# Wdr46, WD repeat domain 46 in Rattus norvegicus [A0A8J8XQ12]

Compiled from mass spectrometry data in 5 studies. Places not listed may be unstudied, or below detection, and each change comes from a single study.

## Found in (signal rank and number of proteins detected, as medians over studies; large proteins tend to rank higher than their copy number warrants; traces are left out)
heart primordium | #1500 of 7200 (1 study)
primitive heart tube | #2100 of 7100 (1 study)
INS-1 cells | #2300 of 5000 (1 study)
NR8383 cells | #2700 of 6000 (1 study)
bone marrow mesenchymal stromal cells | #3900 of 7300 (1 study)
INS-1E cells | #6500 of 10000 (1 study)

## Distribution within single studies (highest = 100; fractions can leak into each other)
fractions of INS-1E cells: nucleus 100, membranes 52, whole 24, cytoplasm 4

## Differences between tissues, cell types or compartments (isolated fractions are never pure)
membrane fraction vs total lysate — Rattus norvegicus INS-1E cells — 1.6-fold higher (n=3)
nucleus vs total lysate — Rattus norvegicus INS-1E cells — 3.8-fold higher (n=3)